**Arabidopsis thaliana At3g17420 – Probable receptor-like protein kinase At3g17420 [Q9LRP3]**

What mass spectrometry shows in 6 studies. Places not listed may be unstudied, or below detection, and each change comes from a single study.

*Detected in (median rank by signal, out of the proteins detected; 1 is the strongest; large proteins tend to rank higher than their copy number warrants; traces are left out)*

- root	no. 4200 of 7600 (3 studies, 3100 to 4800)

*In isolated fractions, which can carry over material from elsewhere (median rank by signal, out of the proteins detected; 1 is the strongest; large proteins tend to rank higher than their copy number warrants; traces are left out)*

- cultured cells, clathrin-coated vesicles	no. 220 of 3400 (1 study)
- root, plasma membrane	no. 820 of 4800 (1 study)

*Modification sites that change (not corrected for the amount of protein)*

- S70 phosphorylation (Q9LRP3): phosphate vs phosphate-starved [Arabidopsis thaliana suspension cell cultures]: quantified only in phosphate (n=4)
- S75 and/or S76 phosphorylation (Q9LRP3): phosphate vs phosphate-starved [Arabidopsis thaliana suspension cell cultures]: 7× higher (n=4)
- S75 and/or S76 phosphorylation (Q9LRP3): phosphite vs phosphate-starved [Arabidopsis thaliana suspension cell cultures]: 4.8× higher (n=3)